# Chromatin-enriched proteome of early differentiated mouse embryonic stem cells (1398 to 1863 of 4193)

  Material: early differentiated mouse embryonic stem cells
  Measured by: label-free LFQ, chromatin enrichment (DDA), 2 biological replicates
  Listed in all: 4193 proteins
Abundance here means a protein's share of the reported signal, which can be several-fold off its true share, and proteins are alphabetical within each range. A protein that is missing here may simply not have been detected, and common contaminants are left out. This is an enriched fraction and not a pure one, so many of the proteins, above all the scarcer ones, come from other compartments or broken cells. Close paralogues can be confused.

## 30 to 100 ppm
symbol	annotated in
Abcf2	
Abt1	nucleus and nucleolus
Acaca	cytoplasm and cytosol
Acp1	cytoplasm
Acss2	cytoplasm and cytosol
Actr1a	cytoplasm and cytoskeleton
Actr8	nucleus and chromosome
Add3	cytoplasm and cytoskeleton
Adk	nucleus and cytoplasm
Aen	nucleus and nucleolus
Aff4	nucleus and chromosome
Agfg1	nucleus and cytoplasmic vesicle
Akap9	
Akr1a1	cytoplasm and cytosol
Anapc2	
Anapc4	nucleus
Anapc5	nucleus and cytoplasm
Anapc7	cytoplasm and cytoskeleton
Ap1b1	cytoplasmic vesicle and clathrin-coated vesicle membrane
Ap3d1	cytoplasm and Golgi
Arf4	Golgi and membrane
Arf5	Golgi and cytoplasm
Arid3b	nucleus
Arid4a	nucleus
Arid4b	nucleus
Arid5b	nucleus
Arih1	cytoplasm and nucleus
Arih2	nucleus and cytoplasm
Arnt	nucleus
Aspscr1	endomembrane system and endoplasmic reticulum
Atm	nucleus and cytoplasmic vesicle
Atp1a1	cell membrane and basolateral cell membrane
Atr	
Aurkb	nucleus and chromosome
Bax	mitochondrion and cytoplasm
Baz1a	nucleus
Baz2b	nucleus
Bbx	nucleus
Bcl7c	
Bclaf3	mitochondrion
Bend3	nucleus and nucleolus
Birc6	Golgi and endosome
Brd8	nucleus
Brms1l	nucleus
Brpf1	nucleus and chromosome
Brwd1	cytoplasm and nucleus
Bud13	nucleus
Bzw2	cytoplasm
Cactin	nucleus and cytoplasm
Camk2d	cell membrane and sarcolemma
Capza1	cytoplasm and cytoskeleton
Carm1	nucleus and cytoplasm
Cars1	cytoplasm
Casp3	cytoplasm
Cbll1	nucleus and nucleoplasm
Ccdc3	secreted
Ccdc86	nucleus and chromosome
Ccnb1	cytoplasm and nucleus
Ccnt1	nucleus
Cdc42	cell membrane and midbody
Cdc42bpb	cytoplasm and cell membrane
Cdk2	cytoplasm and cytoskeleton
Cdk7	nucleus and cytoplasm
Cecr2	nucleus
Cenpc	nucleus and chromosome
Cenpu	cytoplasm and nucleus
Cfap20	nucleus and cytoplasm
Cgn	cell junction and tight junction
Chaf1a	nucleus
Chd7	nucleus
Chek1	nucleus and chromosome
Chek2	nucleus and pml body
Chmp4b	cytoplasm and cytosol
Chtf18	nucleus
Cit	cytoplasm
Ckap2	cytoplasm and cytoskeleton
Clp1	nucleus
Cmss1	
Cndp2	cytoplasm
Cnn2	
Cops3	cytoplasm and nucleus
Cops4	cytoplasm and nucleus
Cotl1	cytoplasm and cytoskeleton
Cpne3	nucleus and cytoplasm
Creb1	nucleus
Crip2	
Crk	cytoplasm and cell membrane
Crkl	
Csnk2a2	nucleus and cytoplasm
Csrp2	nucleus
Ctps1	cytoplasm and cytosol
Cul4a	
Cul5	nucleus
Custos	nucleus
Cwc25	nucleus
Cxcl12	secreted
Cyb5r3	endoplasmic reticulum and mitochondrion
Cyfip1	cytoplasm and perinuclear region
Dbi	endoplasmic reticulum and Golgi
Dbnl	cytoplasm and cytoskeleton
Dbr1	nucleus
Dcaf1	cytoplasm and nucleus
Dcps	cytoplasm and nucleus
Dcun1d5	nucleus and cytoplasm
Ddx20	cytoplasm and nucleus
Ddx6	cytoplasm and p-body
Dgcr8	nucleus and nucleolus
Dhx36	nucleus and cytoplasm
Dmap1	nucleus and cytoplasm
Dnajc13	
Dnajc17	cytoplasm and nucleus
Dnm1l	cytoplasm and cytosol
Dock6	cytoplasm and perinuclear region
Dppa5a/Dppa5b	cytoplasm
Dpysl3	cytoplasm and cell projection
Drosha	nucleus and nucleolus
Dync1i2	cytoplasm and cytoskeleton
Dync1li1	cytoplasm and chromosome
Edf1	cytoplasm and nucleus
Eif1/Eif1b	cytoplasm
Eif1a	cytoplasm
Eif2a	
Eif3f	cytoplasm
Eif3g	cytoplasm and nucleus
Eif3h	cytoplasm
Eif3i	cytoplasm
Eif4b	
Elf2	nucleus
Ell	nucleus and cajal body
Eloc	nucleus
Elp1	cytoplasm and nucleus
Emc8	endoplasmic reticulum
Emsy	nucleus
Enah	cytoplasm and cytoskeleton
Enox1	cell membrane and secreted
Epb41l2	cytoplasm and cytoskeleton
Epm2aip1	endoplasmic reticulum
Ercc3	nucleus
Esco2	nucleus and chromosome
Ess2	nucleus
Etfa	mitochondrion
Etfb	mitochondrion
Exosc2	cytoplasm and nucleus
Exosc3	cytoplasm and nucleus
Exosc6	cytoplasm and nucleus
Eya3	cytoplasm and nucleus
F6QH50	
Fam76b	nucleus
Fancd2	nucleus
Farsa	cytoplasm
Farsb	cytoplasm
Fbll1	nucleus and nucleolus
Fbxl19	
Fbxo38	cytoplasm and cytosol
Fhl2	cytoplasm and nucleus
Fignl1	nucleus and cytoplasm
Fiz1	cytoplasm and nucleus
Fkbp3	nucleus
Fnbp4	
Foxc1	nucleus
Fto	nucleus and cytoplasm
Fyttd1	nucleus and nucleoplasm
Gar1	nucleus and nucleolus
Gars1	cytoplasm and mitochondrion
Gcc2	cytoplasm and Golgi
Gemin5	
Get3	cytoplasm and endoplasmic reticulum
Gle1	nucleus and cytoplasm
Glo1	
Gm14399	
Gm3604	
Gm6763	
Gnai2	cytoplasm and cytoskeleton
Gnb2	cytoplasm and perinuclear region
Gpi	cytoplasm and secreted
Gpkow	nucleus
Grhpr	
Hbs1l	cytoplasm
Hdgfl3	nucleus
Herc4	cytoplasm and cytosol
Hgs	cytoplasm and early endosome membrane
Hira	nucleus and pml body
Hltf	cytoplasm and nucleus
Hmg20a	nucleus
Hmga2	nucleus
Hspa1a	cytoplasm and nucleus
Hspbap1	cytoplasm
Iars1	cytoplasm and cytosol
Ice2	nucleus
Idh2	mitochondrion
Ilk	cell junction and focal adhesion
Ilkap	cytoplasm
Ing5	nucleus and chromosome
Ints10	nucleus
Ints11	nucleus and cytoplasm
Ints12	nucleus
Ints2	nucleus and cytoplasm
Ints5	nucleus and cytoplasm
Ints9	nucleus and cytoplasm
Ipo11	cytoplasm and nucleus
Jade3	
Jpt2	cytoplasm and nucleus
Jup	cell junction and adherens junction
Kars1	cytoplasm and cytosol
Kat8	nucleus and chromosome
Kdm4a	nucleus
Kdm4b	nucleus
Kdm6a	nucleus
Kmt2a	nucleus
Kpna1	cytoplasm and nucleus
Kpna4	cytoplasm and nucleus
Kpna6	cytoplasm
L3mbtl2	nucleus
Lama5	secreted and extracellular space
Lamb2	secreted and extracellular space
Ldb1	nucleus
Ldhb	cytoplasm and mitochondrion
Lima1	cytoplasm and cell junction
Loxl2	secreted and extracellular space
Lpp	nucleus and cytoplasm
Lrrc40	
Luzp1	cytoplasm and cytoskeleton
Mad2l1	nucleus and chromosome
Mars1	cytoplasm and cytosol
Mat2b	
Maz	nucleus
Mbnl2	nucleus and cytoplasm
Mcm10	nucleus
Med1	nucleus
Med14	nucleus
Med16	nucleus
Med24	nucleus
Men1	nucleus
Mfap2	secreted and extracellular space
Mia3	endoplasmic reticulum
Mideas	
Mlh1	nucleus and chromosome
Mov10	cytoplasm and p-body
Mrfap1	nucleus and cytoplasm
Mybl2	nucleus
Myg1	nucleus and nucleoplasm
Myo18a	Golgi and cytoplasm
Myo1b	
Nampt	nucleus and cytoplasm
Ncapg2	nucleus
Nckap1	cell membrane and cell projection
Ndc1	nucleus and nuclear pore complex
Nepro	nucleus and nucleolus
Nfia	nucleus
Nfib	nucleus
Nherf1	cytoplasm and apical cell membrane
Nkap	nucleus
Nol7	nucleus and nucleolus
Nsd2	nucleus and chromosome
Nsmce3	cytoplasm and nucleus
Nsun5	nucleus and nucleolus
Nudt16l1	nucleus
Oard1	nucleus and nucleoplasm
Ola1	cytoplasm and nucleus
Ostf1	cytoplasm
Pawr	cytoplasm and nucleus
Paxip1	nucleus and chromosome
Pcbp4	cytoplasm
Pcgf6	nucleus
Pdap1	
Pdcd5	
Pdlim5	postsynaptic density and presynapse
Pdxdc1	
Pfdn2	nucleus and cytoplasm
Pgrmc1	microsome membrane and endoplasmic reticulum
Phax	nucleus and nucleoplasm
Phb1	mitochondrion and nucleus
Phc2	nucleus
Phf10	nucleus
Phf23	nucleus and cytoplasm
Phrf1	
Pias2	nucleus and pml body
Pias4	nucleus and pml body
Plekha7	cell junction and adherens junction
Plk1	nucleus and chromosome
Pms1	
Pno1	nucleus and nucleolus
Polb	nucleus and cytoplasm
Pold3	cytoplasm and nucleus
Pole	nucleus
Polr2c	nucleus
Polr2g	nucleus
Polr2h	nucleus and nucleolus
Pou2f1	nucleus
Ppa1	cytoplasm
Ppfia1	
Ppfibp1	cytoplasm and cell cortex
Ppib	endoplasmic reticulum and melanosome
Ppie	nucleus
Ppp1cc	cytoplasm and nucleus
Ppp2r1b	
Ppp4r2	cytoplasm and cytoskeleton
Ppp4r3b	cytoplasm and cytoskeleton
Prdx5	mitochondrion and cytoplasm
Prim1	
Prkrip1	nucleus and nucleolus
Psma5	cytoplasm and nucleus
Psma7	cytoplasm and nucleus
Psmd14	
Psmd4	
Psmd6	
Psmd8	
Psme4	cytoplasm and cytosol
Ptgr1	cytoplasm
Ptms	
Ptpn12	cytoplasm and cell junction
Ptpn23	nucleus and cytoplasm
Pxdn	secreted and extracellular space
Q3TQI7	nucleus and chromosome
Qars1	cytoplasm and cytosol
Qser1	chromosome
Rab6a/Rab6b	Golgi and cytoplasmic vesicle
Rab7a	cytoplasmic vesicle and phagosome membrane
Rac1	cell membrane and melanosome
Rad23b	nucleus and cytoplasm
Rad54l2	nucleus
Ranbp1	
Rbm12b1	
Rbm42	nucleus and cytoplasm
Rbm45	cytoplasm and nucleus
Rbm7	nucleus and nucleoplasm
Rbmx2	nucleus
Rcor1	nucleus
Rest	nucleus and cytoplasm
Rfx1	nucleus
Rhox5	nucleus
Riox1	nucleus and nucleolus
Rlf	
Rnaseh2b	nucleus
Rnf213	cytoplasm and cytosol
Rngtt	nucleus
Rpf1	nucleus and nucleolus
Rpl31	cytoplasm
Rpl35	cytoplasm
Rpl35a	cytoplasm
Rpl36	cytoplasm and cytosol
Rpl37a	cytoplasm
Rpn2	endoplasmic reticulum
Rps15a	cytoplasm and nucleus
Rps17	cytoplasm and nucleus
Rps19bp1	nucleus and nucleolus
Rps20	cytoplasm
Rps23	cytoplasm and cytosol
Rps25	cytoplasm
Rps26	cytoplasm and cytosol
Rps27	cytoplasm and nucleus
Rreb1	nucleus
Rrm1	cytoplasm
Rrp36	nucleus and nucleolus
RtcA	nucleus and nucleoplasm
Samhd1	nucleus and chromosome
Sar1a	endoplasmic reticulum and Golgi
Sbds	cytoplasm and nucleus
Scaf1	nucleus
Scml2	
Scrib	cell membrane and cell junction
Sde2	nucleus and cytoplasm
Sec13	cytoplasmic vesicle and copii-coated vesicle membrane
Sec22b	endoplasmic reticulum and Golgi
Sec61b	endoplasmic reticulum
Senp1	nucleus and cytoplasm
Senp7	cytoplasm
Sephs1	cell membrane and nucleus
Serpine2	secreted and extracellular space
Sgpl1	endoplasmic reticulum
Shmt1	cytoplasm
Shmt2	mitochondrion and cytoplasm
Sinhcaf	nucleus
Skic8	nucleus and cytoplasm
Skp1	
Slc25a3	mitochondrion
Slit1	secreted
Slx9	nucleus and nucleolus
Smad2	cytoplasm and nucleus
Smap	
Smarca1	nucleus
Smarca2	nucleus
Smtn	cytoplasm and cytoskeleton
Snip1	nucleus
Snrpf	cytoplasm and cytosol
Sod1	cytoplasm and nucleus
Sp3	nucleus and pml body
Spen	
Spr	cytoplasm
Srm	
Srp72	
Steep1	cytoplasm and endoplasmic reticulum
Suds3	nucleus
Syf2	nucleus
Taf4	
Taf5	nucleus
Taf5l	nucleus
Taf7	nucleus
Tars1	cytoplasm
Tbcb	cytoplasm and cytoskeleton
Tbl1xr1	nucleus
Tdh	mitochondrion
Tead1	nucleus
Tecr	endoplasmic reticulum
Terf1	nucleus and chromosome
Terf2	nucleus and chromosome
Thoc6	nucleus
Thoc7	cytoplasm and nucleus
Tlk2	nucleus and nucleoplasm
Tma16	nucleus
Tma7	
Tmem201	nucleus
Toe1	nucleus and nucleolus
Tor1aip1	nucleus
Tox4	nucleus and chromosome
Tppp3	cytoplasm and cytoskeleton
Trmt1l	nucleus and nucleolus
Txndc17	cytoplasm
Txnrd1	cytoplasm
Uba6	
Ube2c	
Ubl5	cytoplasm and nucleus
Ublcp1	nucleus
Ubn2	
Ubqln4	nucleus and cytoplasm
Ubr2	nucleus and chromosome
Ubr7	
Ufd1	nucleus and cytoplasm
Ugdh	
Ung	mitochondrion and nucleus
Urod	cytoplasm and cytosol
Uso1	cytoplasm and cytosol
Usp4	cytoplasm and nucleus
Vapa	endoplasmic reticulum and cell membrane
Vasp	cytoplasm and cytoskeleton
Vezf1	
Vps35	cytoplasm and membrane
Vwa5a	
Wdr1	cytoplasm and cytoskeleton
Wdtc1	
Xpc	nucleus and chromosome
Xpo4	cytoplasm and nucleus
Yeats2	nucleus
Yeats4	nucleus
Yju2	nucleus
Zeb1	nucleus
Zfc3h1	
Zfp217	
Zfp384	
Zfp512b	
Zic3/Zic1	nucleus and cytoplasm
Zmym1	
Znf148	nucleus
Znf22	nucleus
Znf280c	nucleus
Znf318	nucleus
Znf385a	cytoplasm and nucleus
Znf423	nucleus
Znf516	nucleus
Znf609	nucleus
Znf687	cytoplasm and nucleus
Znf771	nucleus
Znhit6	
Zscan10	nucleus
Zscan21	nucleus
Zyx	cytoplasm and cytoskeleton